## putative type I polyketide synthase (SCO6273), Streptomyces coelicolor

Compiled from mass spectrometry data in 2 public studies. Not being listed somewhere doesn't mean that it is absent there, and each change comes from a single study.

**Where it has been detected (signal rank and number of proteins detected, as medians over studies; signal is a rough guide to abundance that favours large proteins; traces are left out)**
- cultured cells: #850 of 1800 (2 studies, 640 to 1000)

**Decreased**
- mycelium of Streptomyces coelicolor M145 from batch fermentations | 41 h vs 29 h after inoculation (after vs before phosphate depletion) | 2.8x (n=3)
- mycelium of Streptomyces coelicolor M1152 from batch fermentations vs mycelium of Streptomyces coelicolor M145 from batch fermentations | M1152 vs M145 at 33 h after inoculation | 5.4x (n=3)